== Bordetella pertussis BP1238, Glutathione-S-transferase ==

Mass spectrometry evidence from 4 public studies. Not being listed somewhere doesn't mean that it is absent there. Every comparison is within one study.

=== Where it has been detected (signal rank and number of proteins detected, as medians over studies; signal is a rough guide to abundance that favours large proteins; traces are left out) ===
- cultured cells; rank 420 of 1500 (3 studies, 140 to 800)

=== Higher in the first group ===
- hfq deletion vs wild type, both in iron-depleted medium — Bordetella pertussis Tohama I cultured in Steiner-Scholte medium — quantified only in hfq mutant iron-depleted (n=4)
- iron-depleted vs iron-replete medium, hfq mutant — Bordetella pertussis Tohama I cultured in Steiner-Scholte medium — quantified only in hfq mutant iron-depleted (n=4)